== Homo sapiens FOXN3 (Forkhead box protein N3) ==

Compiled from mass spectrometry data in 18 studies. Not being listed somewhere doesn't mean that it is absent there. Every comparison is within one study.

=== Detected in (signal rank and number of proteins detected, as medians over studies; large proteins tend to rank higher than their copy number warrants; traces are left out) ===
SEM cells	rank 3800 of 8100 (1 study)
lymphoma cell lines	rank 5500 of 9100 (1 study)
Jurkat cells	rank 5400 of 7700 (1 study)

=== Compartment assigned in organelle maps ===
nucleus	NCI-H2009 cells

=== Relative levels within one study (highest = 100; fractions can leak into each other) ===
KARPAS-45 cells 100, COG-LL-355h cells 74, REH cells 68, COG-LL-394h cells 67, down to CCRF-HSB-2 cells 35

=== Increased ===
embryoid body differentiation vs undifferentiated stem cells [embryoid bodies differentiated from human HS980 embryonic stem cells vs human HS980 embryonic stem cells]: 3.3× (n=3)
elesclomol with CuCl2 vs vehicle (DMSO) [human HT-1080 fibrosarcoma cells]: 1.4× (n=3)
palbociclib (7 days) vs DMSO, in serum-containing medium [human MDA-MB-231 breast cancer cells]: 4.2× (n=2)
palbociclib (7 days) vs DMSO, serum-free medium for the last 24 h [human MDA-MB-231 breast cancer cells]: 3.1× (n=3)

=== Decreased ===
influenza A virus infection (18 h) vs mock [human A549 cells]: quantified only in mock (n=3)
induced hepatocytes vs iPSCs, both control [induced hepatocytes differentiated from human iPSCs in culture vs human induced pluripotent stem cells]: 1.9× (n=5)
day 1 vs day 0 of neuronal differentiation [H9 human embryonic stem cells differentiating into induced neurons by NGN2 induction]: 1.3× (n=2)
day 2 vs day 0 of neuronal differentiation [H9 human embryonic stem cells differentiating into induced neurons by NGN2 induction]: 1.6× (n=2)
day 4 vs day 0 of neuronal differentiation [H9 human embryonic stem cells differentiating into induced neurons by NGN2 induction]: 1.4× (n=2)
day 6 vs day 0 of neuronal differentiation [H9 human embryonic stem cells differentiating into induced neurons by NGN2 induction]: 1.4× (n=2)
day 17 of differentiation vs day 0 [human induced pluripotent stem cells differentiated into keratinocytes in culture]: 2.7× (n=5)
day 7 of neuronal differentiation vs undifferentiated iPSCs [human KOLF2.1J iPSCs differentiated into neurons in culture]: 2.7× (n=5)
day 10 of neuronal differentiation vs undifferentiated iPSCs [human KOLF2.1J iPSCs differentiated into neurons in culture]: 5.7× (n=5)
WEHI-092 (6 h) vs DMSO [human MDA-MB-231 breast cancer cells]: quantified only in control 6 h (n=5)
2% DMSO vs N2B27 medium without DMSO [human naive pluripotent stem cells differentiated in 2D culture toward trophectoderm]: 1.5×

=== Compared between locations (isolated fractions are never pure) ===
nucleus vs cytosol, resting cells [Homo sapiens CD4+ T cells]: 4.7× higher (n=3)

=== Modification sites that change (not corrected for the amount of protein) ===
S349 phosphorylation (O00409): 10% serum (10 min) vs untreated [human ML-1 cells]: 3.8× lower (n=4)
T434 phosphorylation (O00409): 30 min anti-IgM stimulation vs unstimulated, both with DMSO solvent [human BL-2 Burkitt lymphoma cells]: 2× higher (n=2)